Title: kdgK (2-dehydro-3-deoxygluconokinase) in Bacillus subtilis

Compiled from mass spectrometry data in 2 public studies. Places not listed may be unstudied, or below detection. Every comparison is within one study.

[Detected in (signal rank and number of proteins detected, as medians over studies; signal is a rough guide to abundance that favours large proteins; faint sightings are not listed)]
• cultured cells; no. 1200 of 1700 (1 study)

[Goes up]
• pellicle biofilm of Bacillus subtilis NCIB 3610 | 20 h vs 8 h of biofilm growth | 2.4x (n=3)
• pellicle biofilm of Bacillus subtilis NCIB 3610 | 32 h vs 8 h of biofilm growth | 2.6x (n=3)